== DHX57 (DExH-box helicase 57), Chlorocebus sabaeus ==

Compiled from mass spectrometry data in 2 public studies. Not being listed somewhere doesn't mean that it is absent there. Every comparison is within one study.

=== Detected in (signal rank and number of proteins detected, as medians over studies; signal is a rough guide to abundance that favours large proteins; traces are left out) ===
* COS-7 cells; #2900 of 7900 (1 study)
* Vero E6 cells (Chlorocebus sabaeus with Severe acute respiratory syndrome coronavirus 2); #2900 of 6100 (1 study)
* Vero E6 cells; #3000 of 6100 (1 study)